# Sus scrofa SNX27 – Sorting nexin 27

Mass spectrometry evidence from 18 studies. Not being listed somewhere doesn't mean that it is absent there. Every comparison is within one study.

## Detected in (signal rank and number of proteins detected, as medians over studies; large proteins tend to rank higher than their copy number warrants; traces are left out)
• kidney  no. 900 of 3300 (1 study)
• ileum  no. 1000 of 3300 (1 study)
• heart  no. 920 of 2400 (1 study)
• pituitary gland  no. 1600 of 6400 (1 study)
• duodenum  no. 1200 of 3500 (1 study)
• caudate nucleus  no. 1400 of 5100 (1 study)
• artery  no. 970 of 2100 (1 study)
• cerebral cortex  no. 1600 of 4600 (1 study)
• lung  no. 1600 of 4600 (1 study)
• stomach fundus  no. 1300 of 2400 (1 study)
• liver  no. 2000 of 5600 (1 study)
• anterior pituitary cells  no. 2200 of 6400 (1 study)
• heart left ventricle  no. 1700 of 3500 (1 study)
• longissimus dorsi muscle  no. 2000 of 5100 (1 study)
• lung  no. 2400 of 6100 (1 study)
• stomach pylorus  no. 1700 of 3000 (1 study)
• left atrium  no. 2300 of 5200 (1 study)
• left ventricle  no. 2400 of 5000 (1 study)
• cecum  no. 2100 of 3500 (1 study)
• right atrium  no. 2600 of 5200 (1 study)
• pancreas  no. 3000 of 6500 (2 studies, 2600 to 3400)
• lung lower lobe  no. 2200 of 3200 (1 study)
• right ventricle  no. 2900 of 5000 (1 study)
• pancreatic ductal organoids  no. 3700 of 8300 (1 study)
• endometrium  no. 3100 of 5100 (1 study)